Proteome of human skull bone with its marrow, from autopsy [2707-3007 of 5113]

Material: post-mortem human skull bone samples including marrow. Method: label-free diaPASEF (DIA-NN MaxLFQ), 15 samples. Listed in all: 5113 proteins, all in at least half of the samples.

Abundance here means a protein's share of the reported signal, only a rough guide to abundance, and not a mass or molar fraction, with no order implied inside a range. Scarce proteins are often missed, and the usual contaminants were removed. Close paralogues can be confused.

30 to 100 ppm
{"symbol": "AARS2", "protein": "Alanine--tRNA ligase, mitochondrial"}
{"symbol": "ABCD3", "protein": "ATP-binding cassette sub-family D member 3"}
{"symbol": "ACOX1", "protein": "Peroxisomal acyl-coenzyme A oxidase 1"}
{"symbol": "ACYP2", "protein": "Acylphosphatase-2"}
{"symbol": "ADGRG3", "protein": "Adhesion G protein-coupled receptor G3"}
{"symbol": "ADPGK", "protein": "ADP-dependent glucokinase"}
{"symbol": "AGO3/AGO4/AGO2/…", "protein": "Protein argonaute-3"}
{"symbol": "AGPAT1", "protein": "1-acyl-sn-glycerol-3-phosphate acyltransferase alpha"}
{"symbol": "AIMP2", "protein": "Aminoacyl tRNA synthase complex-interacting multifunctional protein 2"}
{"symbol": "AKAP9", "protein": "A-kinase anchor protein 9"}
{"symbol": "ALDH5A1", "protein": "Succinate-semialdehyde dehydrogenase, mitochondrial"}
{"symbol": "AMDHD2", "protein": "N-acetylglucosamine-6-phosphate deacetylase"}
{"symbol": "ANAPC4", "protein": "Anaphase-promoting complex subunit 4"}
{"symbol": "ANG", "protein": "Angiogenin"}
{"symbol": "ANKRD13A", "protein": "Ankyrin repeat domain-containing protein 13A"}
{"symbol": "ANKRD17/ANKHD1", "protein": "Ankyrin repeat domain-containing protein 17"}
{"symbol": "APAF1", "protein": "Apoptotic protease-activating factor 1"}
{"symbol": "APOL2", "protein": "Apolipoprotein L2"}
{"symbol": "ARFGAP2", "protein": "ADP-ribosylation factor GTPase-activating protein 2"}
{"symbol": "ARFGEF1", "protein": "Brefeldin A-inhibited guanine nucleotide-exchange protein 1"}
{"symbol": "ARHGAP17", "protein": "Rho GTPase-activating protein 17"}
{"symbol": "ARHGAP9", "protein": "Rho GTPase-activating protein 9"}
{"symbol": "ARHGEF7", "protein": "Rho guanine nucleotide exchange factor 7"}
{"symbol": "ARL2", "protein": "ADP-ribosylation factor-like protein 2"}
{"symbol": "ARL3", "protein": "ADP-ribosylation factor-like protein 3"}
{"symbol": "ARPC1A", "protein": "Actin-related protein 2/3 complex subunit 1A"}
{"symbol": "ASAP1", "protein": "Arf-GAP with SH3 domain, ANK repeat and PH domain-containing protein 1"}
{"symbol": "ASCC3", "protein": "Activating signal cointegrator 1 complex subunit 3"}
{"symbol": "ATAD2", "protein": "ATPase family AAA domain-containing protein 2"}
{"symbol": "BASP1", "protein": "Brain acid soluble protein 1"}
{"symbol": "BBOX1", "protein": "Gamma-butyrobetaine dioxygenase"}
{"symbol": "BCAM", "protein": "Basal cell adhesion molecule"}
{"symbol": "BCHE", "protein": "Cholinesterase"}
{"symbol": "BCLAF1", "protein": "Bcl-2-associated transcription factor 1"}
{"symbol": "BDH1", "protein": "D-beta-hydroxybutyrate dehydrogenase, mitochondrial"}
{"symbol": "BDH2", "protein": "Dehydrogenase/reductase SDR family member 6"}
{"symbol": "BROX", "protein": "BRO1 domain-containing protein BROX"}
{"symbol": "BTK", "protein": "Tyrosine-protein kinase BTK"}
{"symbol": "BUD31", "protein": "Protein BUD31 homolog"}
{"symbol": "C1QTNF5", "protein": "Complement C1q tumor necrosis factor-related protein 5"}
{"symbol": "C4BPB", "protein": "C4b-binding protein beta chain"}
{"symbol": "C6", "protein": "Complement component C6"}
{"symbol": "C8G", "protein": "Complement component C8 gamma chain"}
{"symbol": "CACNA2D1", "protein": "Voltage-dependent calcium channel subunit alpha-2/delta-1"}
{"symbol": "CASP6", "protein": "Caspase-6"}
{"symbol": "CBR3", "protein": "Carbonyl reductase [NADPH] 3"}
{"symbol": "CCDC144A", "protein": "Coiled-coil domain-containing protein 144A"}
{"symbol": "CCDC174", "protein": "Coiled-coil domain-containing protein 174"}
{"symbol": "CD81", "protein": "CD81 antigen"}
{"symbol": "CD82", "protein": "CD82 antigen"}
{"symbol": "CDH5", "protein": "Cadherin-5"}
{"symbol": "CHERP", "protein": "Calcium homeostasis endoplasmic reticulum protein"}
{"symbol": "CIAO1", "protein": "Probable cytosolic iron-sulfur protein assembly protein CIAO1"}
{"symbol": "CLYBL", "protein": "Citramalyl-CoA lyase, mitochondrial"}
{"symbol": "CMTR1", "protein": "Cap-specific mRNA (nucleoside-2'-O-)-methyltransferase 1"}
{"symbol": "COL2A1", "protein": "Collagen alpha-1(II) chain"}
{"symbol": "COMMD10", "protein": "COMM domain-containing protein 10"}
{"symbol": "COMMD3", "protein": "COMM domain-containing protein 3"}
{"symbol": "COPG2", "protein": "Coatomer subunit gamma-2"}
{"symbol": "COPS5", "protein": "COP9 signalosome complex subunit 5"}
{"symbol": "CPQ", "protein": "Carboxypeptidase Q"}
{"symbol": "CR1", "protein": "Complement receptor type 1"}
{"symbol": "CRK", "protein": "Adapter molecule crk"}
{"symbol": "CRP", "protein": "C-reactive protein"}
{"symbol": "CTNNBL1", "protein": "Beta-catenin-like protein 1"}
{"symbol": "CTNND1", "protein": "Catenin delta-1"}
{"symbol": "CUL4B", "protein": "Cullin-4B"}
{"symbol": "CWC15", "protein": "Spliceosome-associated protein CWC15 homolog"}
{"symbol": "CYTH4", "protein": "Cytohesin-4"}
{"symbol": "DDX18", "protein": "ATP-dependent RNA helicase DDX18"}
{"symbol": "DDX50", "protein": "ATP-dependent RNA helicase DDX50"}
{"symbol": "DHODH", "protein": "Dihydroorotate dehydrogenase (quinone), mitochondrial"}
{"symbol": "DHRS1", "protein": "Dehydrogenase/reductase SDR family member 1"}
{"symbol": "DOCK1", "protein": "Dedicator of cytokinesis protein 1"}
{"symbol": "DRG1", "protein": "Developmentally-regulated GTP-binding protein 1"}
{"symbol": "ECPAS", "protein": "Proteasome adapter and scaffold protein ECM29"}
{"symbol": "EEFSEC", "protein": "Selenocysteine-specific elongation factor"}
{"symbol": "EFEMP1", "protein": "EGF-containing fibulin-like extracellular matrix protein 1"}
{"symbol": "EFR3A", "protein": "Protein EFR3 homolog A"}
{"symbol": "EIF2D", "protein": "Eukaryotic translation initiation factor 2D"}
{"symbol": "EIF3M", "protein": "Eukaryotic translation initiation factor 3 subunit M"}
{"symbol": "ELOC", "protein": "Elongin-C"}
{"symbol": "ENGASE", "protein": "Cytosolic endo-beta-N-acetylglucosaminidase"}
{"symbol": "ERAP2", "protein": "Endoplasmic reticulum aminopeptidase 2"}
{"symbol": "ESCO2", "protein": "N-acetyltransferase ESCO2"}
{"symbol": "EXOC4", "protein": "Exocyst complex component 4"}
{"symbol": "EXOC8", "protein": "Exocyst complex component 8"}
{"symbol": "EXOSC6", "protein": "Exosome complex component MTR3"}
{"symbol": "F7", "protein": "Coagulation factor VII"}
{"symbol": "FAF2", "protein": "FAS-associated factor 2"}
{"symbol": "FAM98B", "protein": "Protein FAM98B"}
{"symbol": "FDFT1", "protein": "Squalene synthase"}
{"symbol": "FGL2", "protein": "Fibroleukin"}
{"symbol": "FIS1", "protein": "Mitochondrial fission 1 protein"}
{"symbol": "FKBP9", "protein": "Peptidyl-prolyl cis-trans isomerase FKBP9"}
{"symbol": "FUCA2", "protein": "Plasma alpha-L-fucosidase"}
{"symbol": "FUNDC2", "protein": "FUN14 domain-containing protein 2"}
{"symbol": "GALE", "protein": "UDP-glucose 4-epimerase"}
{"symbol": "GALNT1", "protein": "Polypeptide N-acetylgalactosaminyltransferase 1"}
{"symbol": "GIMAP4", "protein": "GTPase IMAP family member 4"}
{"symbol": "GIT2", "protein": "ARF GTPase-activating protein GIT2"}
{"symbol": "GMPR", "protein": "GMP reductase 1"}
{"symbol": "GNAI1", "protein": "Guanine nucleotide-binding protein G(i) subunit alpha-1"}
{"symbol": "GNB4", "protein": "Guanine nucleotide-binding protein subunit beta-4"}
{"symbol": "HBS1L", "protein": "HBS1-like protein"}
{"symbol": "HDAC6", "protein": "Protein deacetylase HDAC6"}
{"symbol": "HECTD1", "protein": "E3 ubiquitin-protein ligase HECTD1"}
{"symbol": "HELZ", "protein": "Probable helicase with zinc finger domain"}
{"symbol": "HLA-DPB1", "protein": "HLA class II histocompatibility antigen, DP beta 1 chain"}
{"symbol": "HMGCL", "protein": "Hydroxymethylglutaryl-CoA lyase, mitochondrial"}
{"symbol": "HMOX2", "protein": "Heme oxygenase 2"}
{"symbol": "HNRNPH2", "protein": "Heterogeneous nuclear ribonucleoprotein H2"}
{"symbol": "HOOK3", "protein": "Protein Hook homolog 3"}
{"symbol": "HPCAL1", "protein": "Hippocalcin-like protein 1"}
{"symbol": "HSPBP1", "protein": "Hsp70-binding protein 1"}
{"symbol": "IFI35", "protein": "Interferon-induced 35 kDa protein"}
{"symbol": "IGF2BP2", "protein": "Insulin-like growth factor 2 mRNA-binding protein 2"}
{"symbol": "IGFALS", "protein": "Insulin-like growth factor-binding protein complex acid labile subunit"}
{"symbol": "IGFBP3", "protein": "Insulin-like growth factor-binding protein 3"}
{"symbol": "IGKV1-17", "protein": "Immunoglobulin kappa variable 1-17"}
{"symbol": "IQSEC1", "protein": "IQ motif and SEC7 domain-containing protein 1"}
{"symbol": "IRF2BP2", "protein": "Interferon regulatory factor 2-binding protein 2"}
{"symbol": "ISG20", "protein": "Interferon-stimulated gene 20 kDa protein"}
{"symbol": "ITGA7", "protein": "Integrin alpha-7"}
{"symbol": "KANK2", "protein": "KN motif and ankyrin repeat domain-containing protein 2"}
{"symbol": "KDSR", "protein": "3-ketodihydrosphingosine reductase"}
{"symbol": "KIF15", "protein": "Kinesin-like protein KIF15"}
{"symbol": "KIF5C/KIF5B", "protein": "Kinesin heavy chain isoform 5C"}
{"symbol": "KLC1", "protein": "Kinesin light chain 1"}
{"symbol": "KPNA4", "protein": "Importin subunit alpha-3"}
{"symbol": "KXD1", "protein": "KxDL motif-containing protein 1"}
{"symbol": "LAS1L", "protein": "Ribosomal biogenesis protein LAS1L"}
{"symbol": "LCP2", "protein": "Lymphocyte cytosolic protein 2"}
{"symbol": "LILRB5", "protein": "Leukocyte immunoglobulin-like receptor subfamily B member 5"}
{"symbol": "LMO7", "protein": "LIM domain only protein 7"}
{"symbol": "LPCAT3", "protein": "Lysophospholipid acyltransferase 5"}
{"symbol": "MAP1S", "protein": "Microtubule-associated protein 1S"}
{"symbol": "MARF1", "protein": "Meiosis regulator and mRNA stability factor 1"}
{"symbol": "MBNL1", "protein": "Muscleblind-like protein 1"}
{"symbol": "MECR", "protein": "Enoyl-[acyl-carrier-protein] reductase, mitochondrial"}
{"symbol": "MGST3", "protein": "Glutathione S-transferase 3, mitochondrial"}
{"symbol": "MRPL19", "protein": "Large ribosomal subunit protein bL19m"}
{"symbol": "MRPL24", "protein": "Large ribosomal subunit protein uL24m"}
{"symbol": "MRPL45", "protein": "Large ribosomal subunit protein mL45"}
{"symbol": "MRPL46", "protein": "Large ribosomal subunit protein mL46"}
{"symbol": "MRPL58", "protein": "Large ribosomal subunit protein mL62"}
{"symbol": "MRPS16", "protein": "Small ribosomal subunit protein bS16m"}
{"symbol": "MRPS22", "protein": "Small ribosomal subunit protein mS22"}
{"symbol": "MRTO4", "protein": "mRNA turnover protein 4 homolog"}
{"symbol": "MT-ND4", "protein": "NADH-ubiquinone oxidoreductase chain 4"}
{"symbol": "MVD", "protein": "Diphosphomevalonate decarboxylase"}
{"symbol": "MYBBP1A", "protein": "Myb-binding protein 1A"}
{"symbol": "MYBPC1", "protein": "Myosin-binding protein C, slow-type"}
{"symbol": "MYD88", "protein": "Myeloid differentiation primary response protein MyD88"}
{"symbol": "MYL5", "protein": "Myosin light chain 5"}
{"symbol": "MYO1E", "protein": "Unconventional myosin-Ie"}
{"symbol": "MYOF", "protein": "Myoferlin"}
{"symbol": "NAA10", "protein": "N-alpha-acetyltransferase 10"}
{"symbol": "NAA16/NAA15", "protein": "N-alpha-acetyltransferase 16, NatA auxiliary subunit"}
{"symbol": "NAT10", "protein": "RNA cytidine acetyltransferase"}
{"symbol": "NCOA5", "protein": "Nuclear receptor coactivator 5"}
{"symbol": "NDUFA12", "protein": "NADH dehydrogenase [ubiquinone] 1 alpha subcomplex subunit 12"}
{"symbol": "NDUFB1", "protein": "NADH dehydrogenase [ubiquinone] 1 beta subcomplex subunit 1"}
{"symbol": "NDUFS6", "protein": "NADH dehydrogenase [ubiquinone] iron-sulfur protein 6, mitochondrial"}
{"symbol": "NEFL", "protein": "Neurofilament light polypeptide"}
{"symbol": "NEK9", "protein": "Serine/threonine-protein kinase Nek9"}
{"symbol": "NFS1", "protein": "Cysteine desulfurase"}
{"symbol": "NLRC4", "protein": "NLR family CARD domain-containing protein 4"}
{"symbol": "NLRX1", "protein": "NLR family member X1"}
{"symbol": "NMT1", "protein": "Glycylpeptide N-tetradecanoyltransferase 1"}
{"symbol": "NPL", "protein": "N-acetylneuraminate lyase"}
{"symbol": "NPLOC4", "protein": "Nuclear protein localization protein 4 homolog"}
{"symbol": "NRP1", "protein": "Neuropilin-1"}
{"symbol": "NUDCD1", "protein": "NudC domain-containing protein 1"}
{"symbol": "NUDT1", "protein": "Oxidized purine nucleoside triphosphate hydrolase"}
{"symbol": "NUDT4B/NUDT4", "protein": "Diphosphoinositol polyphosphate phosphohydrolase NUDT4B"}
{"symbol": "NUP58", "protein": "Nucleoporin p58/p45"}
{"symbol": "OGFR", "protein": "Opioid growth factor receptor"}
{"symbol": "OLFML1", "protein": "Olfactomedin-like protein 1"}
{"symbol": "OS9", "protein": "Protein OS-9"}
{"symbol": "OTULIN", "protein": "Ubiquitin thioesterase otulin"}
{"symbol": "OTULINL", "protein": "Inactive ubiquitin thioesterase OTULINL"}
{"symbol": "OXA1L", "protein": "Mitochondrial inner membrane protein OXA1L"}
{"symbol": "PAIP1", "protein": "Polyadenylate-binding protein-interacting protein 1"}
{"symbol": "PBRM1", "protein": "Protein polybromo-1"}
{"symbol": "PBXIP1", "protein": "Pre-B-cell leukemia transcription factor-interacting protein 1"}
{"symbol": "PCCA", "protein": "Propionyl-CoA carboxylase alpha chain, mitochondrial"}
{"symbol": "PDAP1", "protein": "28 kDa heat- and acid-stable phosphoprotein"}
{"symbol": "PDE12", "protein": "2',5'-phosphodiesterase 12"}
{"symbol": "PDK1", "protein": "[Pyruvate dehydrogenase (acetyl-transferring)] kinase isozyme 1, mitochondrial"}
{"symbol": "PDPR", "protein": "Pyruvate dehydrogenase phosphatase regulatory subunit, mitochondrial"}
{"symbol": "PENK", "protein": "Proenkephalin-A"}
{"symbol": "PGLYRP2", "protein": "N-acetylmuramoyl-L-alanine amidase"}
{"symbol": "PHKA2", "protein": "Phosphorylase b kinase regulatory subunit alpha, liver isoform"}
{"symbol": "PHKB", "protein": "Phosphorylase b kinase regulatory subunit beta"}
{"symbol": "PIGS", "protein": "GPI-anchor transamidase component PIGS"}
{"symbol": "PIP4K2B", "protein": "Phosphatidylinositol 5-phosphate 4-kinase type-2 beta"}
{"symbol": "PLBD2", "protein": "Putative phospholipase B-like 2"}
{"symbol": "PLCH1", "protein": "1-phosphatidylinositol 4,5-bisphosphate phosphodiesterase eta-1"}
{"symbol": "PLK1", "protein": "Serine/threonine-protein kinase PLK1"}
{"symbol": "PLOD1", "protein": "Procollagen-lysine,2-oxoglutarate 5-dioxygenase 1"}
{"symbol": "PLRG1", "protein": "Pleiotropic regulator 1"}
{"symbol": "PLTP", "protein": "Phospholipid transfer protein"}
{"symbol": "PLVAP", "protein": "Plasmalemma vesicle-associated protein"}
{"symbol": "PNPLA8", "protein": "Calcium-independent phospholipase A2-gamma"}
{"symbol": "POLDIP2", "protein": "Polymerase delta-interacting protein 2"}
{"symbol": "PPIE", "protein": "Peptidyl-prolyl cis-trans isomerase E"}
{"symbol": "PPM1H", "protein": "Protein phosphatase 1H"}
{"symbol": "PPP4C", "protein": "Serine/threonine-protein phosphatase 4 catalytic subunit"}
{"symbol": "PREB", "protein": "Guanine nucleotide-exchange factor SEC12"}
{"symbol": "PRKCA", "protein": "Protein kinase C alpha type"}
{"symbol": "PRPF31", "protein": "U4/U6 small nuclear ribonucleoprotein Prp31"}
{"symbol": "PRPF4", "protein": "U4/U6 small nuclear ribonucleoprotein Prp4"}
{"symbol": "PSMD4", "protein": "26S proteasome non-ATPase regulatory subunit 4"}
{"symbol": "PTGDS", "protein": "Prostaglandin-H2 D-isomerase"}
{"symbol": "PTTG1IP", "protein": "Pituitary tumor-transforming gene 1 protein-interacting protein"}
{"symbol": "PUDP", "protein": "Pseudouridine-5'-phosphatase"}
{"symbol": "PURB", "protein": "Transcriptional regulator protein Pur-beta"}
{"symbol": "PUS1", "protein": "Pseudouridylate synthase 1 homolog"}
{"symbol": "QPRT", "protein": "Nicotinate-nucleotide pyrophosphorylase [carboxylating]"}
{"symbol": "RAB31", "protein": "Ras-related protein Rab-31"}
{"symbol": "RAB3GAP2", "protein": "Rab3 GTPase-activating protein non-catalytic subunit"}
{"symbol": "RAB44", "protein": "Ras-related protein Rab-44"}
{"symbol": "RABGAP1L", "protein": "Rab GTPase-activating protein 1-like"}
{"symbol": "RAD18", "protein": "E3 ubiquitin-protein ligase RAD18"}
{"symbol": "RALA", "protein": "Ras-related protein Ral-A"}
{"symbol": "RANBP2", "protein": "E3 SUMO-protein ligase RanBP2"}
{"symbol": "RAP2C", "protein": "Ras-related protein Rap-2c"}
{"symbol": "RBBP5", "protein": "Retinoblastoma-binding protein 5"}
{"symbol": "RBM38", "protein": "RNA-binding protein 38"}
{"symbol": "RCN3", "protein": "Reticulocalbin-3"}
{"symbol": "RDH11", "protein": "Retinol dehydrogenase 11"}
{"symbol": "RFC2", "protein": "Replication factor C subunit 2"}
{"symbol": "RFT1", "protein": "Man(5)GlcNAc(2)-PP-dolichol translocation protein RFT1"}
{"symbol": "RFTN1", "protein": "Raftlin"}
{"symbol": "RNF130", "protein": "E3 ubiquitin-protein ligase RNF130"}
{"symbol": "RPS6KA3", "protein": "Ribosomal protein S6 kinase alpha-3"}
{"symbol": "RRAGC/RRAGD", "protein": "Ras-related GTP-binding protein C"}
{"symbol": "RRAS", "protein": "Ras-related protein R-Ras"}
{"symbol": "RRM2", "protein": "Ribonucleoside-diphosphate reductase subunit M2"}
{"symbol": "RRP12", "protein": "RRP12-like protein"}
{"symbol": "RUNDC1", "protein": "RUN domain-containing protein 1"}
{"symbol": "SAA1/SAA2", "protein": "Serum amyloid A-1 protein"}
{"symbol": "SART1", "protein": "U4/U6.U5 tri-snRNP-associated protein 1"}
{"symbol": "SCFD1", "protein": "Sec1 family domain-containing protein 1"}
{"symbol": "SDCBP", "protein": "Syntenin-1"}
{"symbol": "SDF2L1", "protein": "Stromal cell-derived factor 2-like protein 1"}
{"symbol": "SEC24D", "protein": "Protein transport protein Sec24D"}
{"symbol": "SEC61G", "protein": "Protein transport protein Sec61 subunit gamma"}
{"symbol": "SEPHS1", "protein": "Selenide, water dikinase 1"}
{"symbol": "SERPINB8", "protein": "Serpin B8"}
{"symbol": "SF3A2", "protein": "Splicing factor 3A subunit 2"}
{"symbol": "SFXN3", "protein": "Sideroflexin-3"}
{"symbol": "SGTA", "protein": "Small glutamine-rich tetratricopeptide repeat-containing protein alpha"}
{"symbol": "SLC16A3", "protein": "Monocarboxylate transporter 4"}
{"symbol": "SLC25A6", "protein": "ADP/ATP translocase 3"}
{"symbol": "SLC8A3", "protein": "Sodium/calcium exchanger 3"}
{"symbol": "SMAP2", "protein": "Stromal membrane-associated protein 2"}
{"symbol": "SNTB2", "protein": "Beta-2-syntrophin"}
{"symbol": "SNX20", "protein": "Sorting nexin-20"}
{"symbol": "SRP54", "protein": "Signal recognition particle subunit SRP54"}
{"symbol": "SRP68", "protein": "Signal recognition particle subunit SRP68"}
{"symbol": "SRSF11", "protein": "Serine/arginine-rich splicing factor 11"}
{"symbol": "ST13", "protein": "Hsc70-interacting protein"}
{"symbol": "STAT5B", "protein": "Signal transducer and activator of transcription 5B"}
{"symbol": "STAT6", "protein": "Signal transducer and activator of transcription 6"}
{"symbol": "SURF4", "protein": "Surfeit locus protein 4"}
{"symbol": "SYMPK", "protein": "Symplekin"}
{"symbol": "SYNM", "protein": "Synemin"}
{"symbol": "TACC3", "protein": "Transforming acidic coiled-coil-containing protein 3"}
{"symbol": "TAP1", "protein": "Antigen peptide transporter 1"}
{"symbol": "TAP2", "protein": "Antigen peptide transporter 2"}
{"symbol": "TBC1D17", "protein": "TBC1 domain family member 17"}
{"symbol": "TEX10", "protein": "Testis-expressed protein 10"}
{"symbol": "THOP1", "protein": "Thimet oligopeptidase"}
{"symbol": "TIMM8B", "protein": "Mitochondrial import inner membrane translocase subunit Tim8 B"}
{"symbol": "TIMP1", "protein": "Metalloproteinase inhibitor 1"}
{"symbol": "TMCC3", "protein": "Transmembrane and coiled-coil domain protein 3"}
{"symbol": "TMCO1", "protein": "Calcium load-activated calcium channel"}
{"symbol": "TMEM11", "protein": "Transmembrane protein 11, mitochondrial"}
{"symbol": "TMEM126A", "protein": "Transmembrane protein 126A"}
{"symbol": "TMEM214", "protein": "Transmembrane protein 214"}
{"symbol": "TMEM63A", "protein": "Mechanosensitive cation channel TMEM63A"}
{"symbol": "TNNI2", "protein": "Troponin I, fast skeletal muscle"}
{"symbol": "TNXB", "protein": "Tenascin-X"}
{"symbol": "TRAPPC4", "protein": "Trafficking protein particle complex subunit 4"}
{"symbol": "TSFM", "protein": "Elongation factor Ts, mitochondrial"}
{"symbol": "TXNRD2", "protein": "Thioredoxin reductase 2, mitochondrial"}
{"symbol": "UBASH3B", "protein": "Ubiquitin-associated and SH3 domain-containing protein B"}
{"symbol": "UBLCP1", "protein": "Ubiquitin-like domain-containing CTD phosphatase 1"}
{"symbol": "UBQLN1", "protein": "Ubiquilin-1"}
{"symbol": "UCHL5", "protein": "Ubiquitin carboxyl-terminal hydrolase isozyme L5"}
{"symbol": "UGDH", "protein": "UDP-glucose 6-dehydrogenase"}
{"symbol": "UNC45A", "protein": "Protein unc-45 homolog A"}
{"symbol": "URM1", "protein": "Ubiquitin-related modifier 1"}
{"symbol": "VPS16", "protein": "Vacuolar protein sorting-associated protein 16 homolog"}
{"symbol": "VPS26C", "protein": "Vacuolar protein sorting-associated protein 26C"}
{"symbol": "VPS33B", "protein": "Vacuolar protein sorting-associated protein 33B"}
{"symbol": "WASF2", "protein": "Actin-binding protein WASF2"}
{"symbol": "WDR91", "protein": "WD repeat-containing protein 91"}
{"symbol": "ZNF22", "protein": "Zinc finger protein 22"}